## Homo sapiens PHLDB2 (Pleckstrin homology-like domain family B member 2) (entries 1 to 280 of 560)

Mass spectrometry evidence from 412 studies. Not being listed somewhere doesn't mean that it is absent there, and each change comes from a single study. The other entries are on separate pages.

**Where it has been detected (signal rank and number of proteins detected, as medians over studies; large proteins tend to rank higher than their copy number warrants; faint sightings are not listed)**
• kidney tubular epithelial cells | rank 880 of 9200 (1 study)
• mesangial cells | rank 760 of 6800 (1 study)
• SNU-423 cells | rank 840 of 6600 (1 study)
• ARPE-19 cells | rank 860 of 6600 (2 studies, 550 to 1200)
• cardiac organoids | rank 1100 of 6600 (1 study)
• fibroblasts (Homo sapiens with Murine respirovirus) | rank 1100 of 7300 (1 study)
• urothelial cells (Homo sapiens with BK polyomavirus) | rank 1200 of 7500 (1 study)
• urothelial cells | rank 1200 of 7500 (1 study)
• Hep3B2.1-7 cells | rank 1100 of 6600 (1 study)
• cancer cell lines | rank 1200 of 6600 (1 study)
• foreskin fibroblasts | rank 1300 of 7200 (1 study)
• luminal progenitor cells | rank 1200 of 5800 (1 study)
• NCI-H838 cells | rank 930 of 3100 (1 study)
• 1BR3-hTERT cells | rank 1400 of 7400 (1 study)
• SW1990 cells | rank 1400 of 7000 (1 study)
• HaCaT cells (Homo sapiens with Human alphaherpesvirus 1) | rank 1300 of 5800 (1 study)
• NCI-H1568 cells | rank 1400 of 7200 (1 study)
• SNU-387 cells | rank 1400 of 6300 (2 studies, 460 to 2300)
• LM2 cells | rank 1500 of 7400 (1 study)
• brain microvascular endothelial cells | rank 1300 of 4900 (5 studies, 1000 to 3900)
• placental villi | rank 1100 of 3200 (1 study)
• skin fibroblasts | rank 1400 of 5700 (3 studies, 380 to 3800)
• soleus muscle | rank 1500 of 5800 (1 study)
• renal proximal tubular epithelial cells | rank 1700 of 7500 (1 study)
• A-498 cells | rank 1700 of 7400 (1 study)
• placental villi (Homo sapiens with Zika virus) | rank 1100 of 3200 (1 study)
• N/TERT-1 keratinocytes | rank 1700 of 6900 (1 study)
• renal proximal tubular epithelial cells (Homo sapiens with BK polyomavirus) | rank 1800 of 7500 (1 study)
• cancer-associated fibroblasts | rank 1700 of 6700 (2 studies, 1300 to 2200)
• MIA PaCa-2 cells | rank 1500 of 5200 (9 studies, middle half 1400 to 2200)
• HLE-B3 cells | rank 1400 of 4600 (1 study)
• bronchial epithelial cells | rank 1600 of 5500 (1 study)
• Ewing sarcoma cells | rank 1800 of 7300 (1 study)
• iPSC-derived cardiomyocytes | rank 1700 of 6100 (4 studies, 590 to 4000)
• HFFF2 cells | rank 1800 of 6700 (1 study)
• HaCaT cells | rank 2000 of 8400 (3 studies, 1200 to 3300)
• HT-1080 cells | rank 2000 of 8500 (2 studies, 1800 to 2300)
• HFFF-TERT fibroblasts | rank 1800 of 6900 (2 studies, 1100 to 2500)
• LX-2 cells | rank 1900 of 7300 (2 studies, 1700 to 2100)
• kidney tubulointerstitium | rank 1800 of 6800 (1 study)
• bronchial epithelial cells (Homo sapiens with Severe acute respiratory syndrome coronavirus 2) | rank 1600 of 5400 (1 study)
• Hs 578T cells | rank 1700 of 5600 (2 studies, 1500 to 1900)
• SUM159PT cells | rank 1700 of 5600 (5 studies, 980 to 3300)
• SU.86.86 cells | rank 2000 of 7900 (1 study)
• HFFF-TERT fibroblasts (Homo sapiens with Vaccinia virus) | rank 1900 of 6900 (2 studies, 1200 to 2600)
• bronchial epithelial cells (Homo sapiens with Severe acute respiratory syndrome-related coronavirus) | rank 1700 of 5400 (1 study)
• A549-hACE2 cells | rank 1900 of 6700 (1 study)
• KURAMOCHI cells | rank 1700 of 5100 (1 study)
• synovial membrane | rank 2000 of 7000 (1 study)
• osteoblasts | rank 2000 of 7100 (1 study)
• BT-20 cells | rank 2200 of 8100 (1 study)
• C-28/I2 cells | rank 1500 of 3800 (1 study)
• A549-hACE2 cells (Homo sapiens with Severe acute respiratory syndrome coronavirus 2) | rank 2000 of 6700 (1 study)
• QH cells | rank 1500 of 3500 (1 study)
• limbal epithelial stem cells | rank 1600 of 4100 (1 study)
• pancreatic neuroendocrine neoplasm | rank 2100 of 7000 (1 study)
• low-grade serous ovarian carcinoma cell lines | rank 1900 of 5500 (1 study)
• fibroblasts | rank 2200 of 7300 (3 studies, 1200 to 3600)
• Panc 10.05 cells | rank 1900 of 5500 (1 study)
• valve interstitial cells | rank 2300 of 7600 (1 study)
• K029A cells | rank 2200 of 6600 (1 study)
• DAOY cells | rank 2300 of 7000 (1 study)
• Caco-2 cells | rank 2300 of 7100 (2 studies, 1200 to 3300)
• KYSE-270 cells | rank 2500 of 8300 (1 study)
• embryoid bodies | rank 2300 of 7200 (1 study)
• T24 cells | rank 2500 of 7700 (2 studies, 2400 to 2500)
• RPTEC/TERT1 cells | rank 1800 of 4000 (1 study)
• HK-2 cells | rank 1900 of 4600 (2 studies, 1500 to 2300)
• colon cancer cells | rank 2200 of 6100 (1 study)
• BT-549 cells | rank 2200 of 5900 (4 studies, 1200 to 2800)
• GAMG cells | rank 2400 of 7000 (2 studies, 1400 to 3400)
• aortic smooth muscle cells | rank 2100 of 5300 (1 study)
• low-grade serous ovarian cancer cells | rank 1700 of 3400 (1 study)
• interventricular septum | rank 2200 of 5400 (1 study)
• HFFF-TERT fibroblasts (Homo sapiens with Human betaherpesvirus 5) | rank 2400 of 6200 (1 study)
• mesenchymal stem cells | rank 2500 of 6900 (2 studies, 1200 to 3800)
• SW480 cells | rank 2500 of 6900 (7 studies, 1700 to 2900)
• BJ-5ta cells | rank 2400 of 6400 (1 study)
• NCI-H1975 cells | rank 2700 of 7900 (1 study)
• kidney tubules | rank 2100 of 5000 (1 study)
• bone marrow mesenchymal stem cells | rank 2300 of 5500 (2 studies, 2200 to 2400)
• Huh7 cells | rank 2700 of 7500 (8 studies, middle half 2400 to 3000)
• pleura | rank 2300 of 5500 (1 study)
• cholangiocytes | rank 2700 of 7500 (1 study)
• COR-L24 cells | rank 3000 of 8500 (1 study)
• RCC4 cells | rank 2600 of 6300 (1 study)
• iPSC-derived astrocytes | rank 2700 of 6900 (3 studies, 2600 to 4200)
• hTERT RPE-1 cells | rank 2900 of 7800 (2 studies, 1900 to 3800)
• induced hepatocytes | rank 2500 of 5900 (1 study)
• liver spheroids | rank 2500 of 5900 (1 study)
• lentoid bodies | rank 3100 of 8700 (1 study)
• SK-OV-3 cells | rank 2300 of 4900 (1 study)
• U2OS cells | rank 2800 of 7000 (10 studies, middle half 1900 to 3100)
• proximal tubular epithelial cells | rank 2600 of 6400 (1 study)
• 1321N1 cells | rank 3500 of 11000 (1 study)
• SaOS-2 cells | rank 2800 of 7000 (1 study)
• A375 cells | rank 2700 of 6500 (8 studies, middle half 2300 to 3200)
• BxPC-3 cells | rank 2000 of 3400 (2 studies, 1900 to 2000)
• hepatocytes | rank 2400 of 5100 (3 studies, 2300 to 3100)
• EGI-1 cells | rank 2600 of 5800 (1 study)
• TT cells | rank 3000 of 8100 (1 study)
• bone marrow mesenchymal stromal cells | rank 2400 of 4800 (2 studies, 2200 to 2500)
• dermal lymphatic endothelial cells | rank 2300 of 4600 (1 study)
• Huh7 cells (Homo sapiens with MERS coronavirus) | rank 2800 of 6900 (1 study)
• MD55A3 cells | rank 3000 of 7700 (1 study)
• left ventricle | rank 2700 of 6200 (3 studies, 2600 to 2800)
• H226 cells | rank 1900 of 3100 (1 study)
• dermal fibroblasts | rank 2600 of 5800 (6 studies, 1700 to 5300)
• OECM-1 cells | rank 2800 of 6700 (1 study)
• HFF-1 cells | rank 2400 of 4700 (4 studies, 1800 to 2700)
• ovarian tumor | rank 3300 of 8900 (1 study)
• giant cell tumor of bone cells | rank 2900 of 7000 (1 study)
• myoblasts (Homo sapiens with Zika virus) | rank 2000 of 3300 (1 study)
• cardiac fibroblasts | rank 2200 of 3900 (1 study)
• A431 cells | rank 3100 of 8000 (2 studies, 2900 to 3400)
• SNU-C5 cells | rank 3100 of 8000 (1 study)
• Merkel cell carcinoma xenograft tumor (Homo sapiens with Mus musculus) | rank 3600 of 11000 (1 study)
• SNU-C5 cells (Homo sapiens with Escherichia coli) | rank 3400 of 9100 (1 study)
• MDA-MB-231 cells | rank 2700 of 5700 (21 studies, middle half 1800 to 2900)
• DLD-1 cells | rank 3400 of 8900 (3 studies, 3100 to 5200)
• kidney cortex | rank 2800 of 6200 (1 study)
• astrocytes | rank 2700 of 5600 (1 study)
• myoblasts | rank 2100 of 3400 (1 study)
• osteosarcoma cells | rank 3100 of 7100 (1 study)
• HCT116 cells | rank 2900 of 6500 (20 studies, middle half 2500 to 3400)
• A375R cells | rank 2800 of 5600 (1 study)
• kidney | rank 2900 of 6400 (1 study)
• synovial fibroblasts | rank 2800 of 6000 (1 study)
• JHOC-5 cells | rank 3100 of 6900 (2 studies, 2800 to 3300)
• heart left ventricle | rank 2700 of 5500 (3 studies, 900 to 3400)
• Calu-3 cells (Homo sapiens with Severe acute respiratory syndrome coronavirus 2) | rank 3200 of 7400 (2 studies, 2400 to 4000)
• dermal microvascular endothelial cells | rank 3000 of 6700 (2 studies, 2400 to 3700)
• A549-ACE2 cells | rank 2900 of 6000 (2 studies, 2100 to 3700)
• A549-ACE2 cells (Homo sapiens with Severe acute respiratory syndrome coronavirus 2) | rank 2900 of 6000 (2 studies, 2200 to 3700)
• HUVEC | rank 3100 of 6500 (5 studies, 2700 to 5300)
• Huh7 cells (Homo sapiens with SARS coronavirus) | rank 3000 of 6500 (1 study)
• astrocytes (Homo sapiens with Severe acute respiratory syndrome coronavirus 2) | rank 2800 of 5600 (1 study)
• endothelial colony forming cells | rank 3500 of 8300 (1 study)
• astrocytes (Homo sapiens with Human immunodeficiency virus 1 with Severe acute respiratory syndrome coronavirus 2) | rank 2900 of 5600 (1 study)
• embryonic stem cells | rank 3700 of 9000 (3 studies, 2500 to 5500)
• HFF-1 cells (Homo sapiens with Human betaherpesvirus 5) | rank 2800 of 5100 (1 study)
• Caco-2 cells (Homo sapiens with Severe acute respiratory syndrome coronavirus 2) | rank 3300 of 7400 (1 study)
• SCC13 cells | rank 2600 of 4400 (1 study)
• kidney organoids | rank 2500 of 4200 (1 study)
• SCaBER cells | rank 2900 of 5400 (1 study)
• coronary artery smooth muscle cells | rank 2400 of 3600 (2 studies, 2300 to 2400)
• A549 cells | rank 3300 of 7200 (17 studies, middle half 2400 to 3900)
• iPSC-derived endothelial cells | rank 3200 of 6700 (1 study)
• metastatic pancreatic ductal adenocarcinoma tumor | rank 3300 of 7000 (1 study)
• MDA-MB-231-LM2 cells | rank 3000 of 5600 (1 study)
• HBEC3-KT cells | rank 2700 of 4600 (1 study)
• trophoblast stem cells | rank 2900 of 5200 (2 studies, 1800 to 4000)
• tumor | rank 3100 of 6200 (1 study)
• cultured breast cell line | rank 3300 of 6900 (1 study)
• TIG-3 cells | rank 3300 of 6700 (1 study)
• blood outgrowth endothelial cells | rank 3700 of 8300 (1 study)
• ES-2 cells | rank 2800 of 4800 (1 study)
• meibomian gland carcinoma cells | rank 2500 of 3800 (1 study)
• CaOV3 cells | rank 2900 of 5000 (1 study)
• A549 cells (Homo sapiens with Influenza A virus) | rank 3800 of 8800 (2 studies, 2700 to 5000)
• LPS141 cells | rank 3400 of 6600 (1 study)
• liver | rank 3100 of 5600 (5 studies, 2600 to 3900)
• endothelial cells | rank 2700 of 4300 (1 study)
• HT-29 cells | rank 3600 of 7500 (1 study)
• HepG2 cells | rank 3700 of 7900 (10 studies, middle half 3000 to 4100)
• HMC3 cells | rank 3700 of 8100 (2 studies, 3200 to 4300)
• keratinocytes | rank 2700 of 4200 (4 studies, 1600 to 3200)
• HFFF-TERT fibroblasts (Homo sapiens with human cytomegalovirus) | rank 3200 of 5800 (1 study)
• MCF10A cells | rank 3500 of 6800 (6 studies, 2300 to 3600)
• cardiac endothelial cells | rank 3900 of 8400 (1 study)
• PNT1A cells | rank 3100 of 5300 (1 study)
• BLM cells | rank 3700 of 7700 (1 study)
• SK-MEL-147 cells | rank 3800 of 8000 (1 study)
• liver sinusoidal endothelial cells | rank 3600 of 6800 (1 study)
• MDA-MB-468 cells | rank 3900 of 8200 (2 studies, 3800 to 4000)
• pancreatic tumor | rank 4000 of 8200 (2 studies, 3900 to 4000)
• H4 cells | rank 3100 of 5100 (1 study)
• HEK293 cells | rank 3800 of 7500 (7 studies, 2800 to 5600)
• cervical squamous cell carcinoma cells | rank 3500 of 6300 (1 study)
• DU145 cells | rank 3500 of 6200 (2 studies, 3400 to 3600)
• PC-3 cells | rank 3900 of 7500 (5 studies, 2800 to 5100)
• NIH:OVCAR-3 cells | rank 3200 of 4900 (1 study)
• EA.hy926 cells | rank 4000 of 7900 (2 studies, 3800 to 4300)
• primary hepatocytes | rank 3300 of 5400 (2 studies, 3200 to 3500)
• VCaP cells | rank 3800 of 7100 (1 study)
• induced pluripotent stem cells | rank 4000 of 7800 (10 studies, middle half 3300 to 4600)
• gastric cancer cell lines | rank 4000 of 7500 (1 study)
• OVCAR-8 cells | rank 3800 of 6600 (1 study)
• placenta barrier model | rank 3900 of 7000 (1 study)
• HCT-15 cells | rank 3600 of 5900 (2 studies, 3500 to 3700)
• iPSC-derived astrocytes (Homo sapiens with JC polyomavirus) | rank 4100 of 7600 (1 study)
• myotubes | rank 3300 of 4800 (1 study)
• LS180 cells | rank 5000 of 11000 (1 study)
• MFM223 and MDA-MB-231 cells | rank 4000 of 6900 (1 study)
• MRC-5 cells | rank 3700 of 5900 (1 study)
• AGS cells | rank 3500 of 5300 (3 studies, 2800 to 5200)
• A549-ACE2 cells (Homo sapiens with Severe acute respiratory syndrome-related coronavirus) | rank 3700 of 5700 (1 study)
• U-87 MG cells | rank 4300 of 7900 (2 studies, 3800 to 4900)
• germinal vesicle oocytes | rank 3800 of 6000 (1 study)
• liver endothelial cells | rank 4500 of 8400 (1 study)
• A549 cells (Homo sapiens with Simian adenovirus Y25 with Severe acute respiratory syndrome coronavirus 2) | rank 3900 of 6400 (1 study)
• lung tumor | rank 4000 of 6600 (2 studies, 3800 to 4200)
• hESC-derived organoids | rank 4200 of 7200 (1 study)
• SW620 cells | rank 4400 of 7900 (1 study)
• glioma stem cells | rank 4100 of 7000 (1 study)
• lung endothelial cells | rank 4600 of 8500 (1 study)
• MelJuSo cells | rank 4000 of 6700 (1 study)
• A549 cells (Homo sapiens with Influenza B virus) | rank 3600 of 5300 (1 study)
• MRC-5 cells (Homo sapiens with Simian adenovirus Y25 with Severe acute respiratory syndrome coronavirus 2) | rank 3800 of 5900 (1 study)
• kidney endothelial cells | rank 4600 of 8500 (1 study)
• cultured adipocytes | rank 3900 of 6000 (1 study)
• pericytes (Homo sapiens with Human immunodeficiency virus 1 with Severe acute respiratory syndrome coronavirus 2) | rank 4000 of 6500 (1 study)
• SK-MEL-28 cells | rank 5200 of 11000 (1 study)
• MCF7 cells | rank 4100 of 6900 (5 studies, 1600 to 5000)
• HUVEC-CS cells | rank 3900 of 5900 (1 study)
• pericytes (Homo sapiens with Severe acute respiratory syndrome coronavirus 2) | rank 4100 of 6500 (1 study)
• hepatic stellate cells | rank 4100 of 6400 (1 study)
• DKFZ-BT66 cells | rank 3800 of 5700 (1 study)
• Calu-3 cells | rank 4400 of 7400 (1 study)
• HEK293T cells | rank 4600 of 8100 (9 studies, middle half 4100 to 4600)
• pancreas | rank 4000 of 6200 (1 study)
• NCI-H292 cells | rank 4000 of 6000 (1 study)
• brain endothelial cells | rank 4800 of 8500 (1 study)
• neural stem cells | rank 4900 of 8400 (2 studies, 4100 to 5600)
• AC16 cells | rank 4300 of 6500 (2 studies)
• pericytes | rank 4400 of 6500 (1 study)
• H1299 cells | rank 4800 of 7500 (2 studies, 4300 to 5300)
• aortic endothelial cells | rank 5200 of 8600 (1 study)
• iPSC-derived midbrain progenitor cells | rank 4700 of 6700 (1 study)
• IMR-90 cells | rank 4900 of 7500 (1 study)
• breast | rank 5000 of 7300 (1 study)
• Huh7 cells (Homo sapiens with Severe acute respiratory syndrome coronavirus 2) | rank 5100 of 7600 (1 study)
• H441 cells | rank 5300 of 7600 (1 study)
• iPSC-derived macrophages | rank 5900 of 9100 (1 study)
• head and neck squamous cell carcinoma tumor | rank 6400 of 9200 (1 study)

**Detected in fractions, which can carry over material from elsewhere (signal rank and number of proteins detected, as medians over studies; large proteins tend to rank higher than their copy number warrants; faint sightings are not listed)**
• glioblastoma cells, mitochondria-associated membranes | rank 850 of 7500 (1 study)
• keratinocytes, integrin adhesion complexes | rank 420 of 1500 (1 study)
• fibroblasts, organelles (Homo sapiens with Murine respirovirus) | rank 1200 of 6700 (1 study)
• Huh7 cells, nucleus | rank 1000 of 4200 (1 study)
• Huh7 cells, cytoplasm | rank 1200 of 5700 (1 study)
• fibroblasts, organelles | rank 1300 of 6700 (1 study)
• fibroblasts, nucleus (Homo sapiens with Murine respirovirus) | rank 1400 of 6600 (1 study)
• fibroblasts, nucleus | rank 1600 of 6600 (1 study)
• engineered vascular tissue, ECM-enriched extract (guanidine) | rank 2300 of 7800 (1 study)

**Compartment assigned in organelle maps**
• cytosol, including cytoskeleton | HCC827 cells, NCI-H322 cells
• nucleus (UniProt gives cytoplasm and cell cortex) | CFBE41o- cells

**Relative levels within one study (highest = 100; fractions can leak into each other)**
• thyroid cancer cells 100, urinary tract cancer cells 75, kidney cancer cell lines 63, bone cancer cell lines 63, down to haematopoietic and lymphoid cancer cell lines 10
• HCC1937 cells 100, BT-549 cells 56, HCC1954 cells 52, HCC70 cells 40, down to LCC2 cells 15
• BT-20 cells 100, HCC1143 cells 55, SUM149PT cells 46, HCC38 cells 43, down to T47D cells 14
• MDA-MB-231 cells 100, HCC1937 cells 75, BT-549 cells 62, MDA-MB-468 cells 53, down to HCC2157 cells 24
• foreskin fibroblasts 100, embryoid bodies 50, induced pluripotent stem cells 45
• foreskin fibroblasts 100, embryonic stem cells 47, embryoid bodies 39
• foreskin fibroblasts 100, embryoid bodies 83, embryonic stem cells 48
• COG-LL-402h cells 100, COG-LL-319h cells 79, REH cells 61, MHH-CALL-3 cells 56, down to RPMI-8402 cells 10
• iPSC-derived endothelial cells 100, HUVEC 95, induced pluripotent stem cells 27
• CAL-33 cells 100, Jurkat cells 17, HEK293T cells 15, SK-N-AS cells 8
• HCT116 cells 100, RPE1 cells 88, U2OS cells 84, HEK293T cells 22
• SNU-387 cells 100, PH5CH hepatocytes 66, Huh7 cells 65, SNU-182 cells 61, down to HuH-1 cells 6
• NCI-H1975 cells 100, A431 cells 67, LPS141 cells 62, BLM cells 52, down to SK-MEL-2 cells 14
• SW1990 cells 100, Panc 10.05 cells 58, MIA PaCa-2 cells 21, HPAC cells 10, down to PANC-1 cells 3
• GAMG cells 100, U2OS cells 75, A549 cells 32, HEK293 cells 3, down to RKO cells 1
• SNU-387 cells 100, Huh7 cells 66, PH5CH cells 66, SNU-182 cells 61, down to HuH-1 cells 6
• KURAMOCHI cells 100, SK-OV-3 cells 59, JHOC-5 cells 43, CaOV3 cells 40, down to IGROV1 cells 25
• fractions of neural stem cells: nucleus 100, whole 45, cytosol 34

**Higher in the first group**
• dexamethasone (1 µM, 48 h) vs untreated — human A549 lung adenocarcinoma cells — 8.7x (n=4)
• doxycycline-induced EWSR1-FLI1 knockdown vs untreated — human A673 Ewing sarcoma cells with doxycycline-inducible EWSR1-FLI1 shRNA — 4.8x (n=3)
• RS-35d (20 µM, 24 h) vs DMSO vehicle — human BxPC-3 pancreatic ductal adenocarcinoma cells — 1.7x (n=3)
• SARS-CoV-2 infection (24 h) vs mock — human Calu-3 cells — 1.4x (n=3)
• alpha variant SARS-CoV-2 (7 days) vs not infected — human Calu-3 lung adenocarcinoma cells — 1.3x (n=3)
• embryoid body differentiation vs undifferentiated stem cells — embryoid bodies differentiated from human HS980 embryonic stem cells vs human HS980 embryonic stem cells — 1.7x (n=3)
• neoplastic parenchyma vs histologically healthy acinar parenchyma — microdissected parenchymal regions of pancreas from pancreatic ductal adenocarcinoma patients — 2x (n=9)
• gefitinib-resistant HCC827/GR vs parental HCC827 — human HCC827 lung adenocarcinoma cells — 2.4x (n=3)
• BRG1 knockout after 8 months vs early time point — human HCT116 colorectal cancer cells — 2.8x (n=2)
• KRAS G12D vs wild-type KRAS expression — human HEK293 Flp-In T-REx cells with tetracycline-induced KRAS-APEX2 fusion — 1.6x (n=3)
• KRAS G13D vs wild-type KRAS expression — human HEK293 Flp-In T-REx cells with tetracycline-induced KRAS-APEX2 fusion — 1.6x (n=3)
• hypoxia (1% O2, 1 week) vs normoxia (21% O2) — human HEK293 wild-type cells — 1.9x (n=3)
• chronic heat stress 39 °C for 4 days vs 37 °C, wild type — human HEK293T cells — 1.5x (n=3)
• TSPAN2 overexpression vs CD63 overexpression — extracellular vesicles from human HEK-293T cells — 1.9x (n=3)
• MLN4924 vs DMSO in complete medium — human HEK293T cells — 1.6x (n=4)
• induced hepatocytes vs iPSCs, both control — induced hepatocytes differentiated from human iPSCs in culture vs human induced pluripotent stem cells — 1.6x (n=5)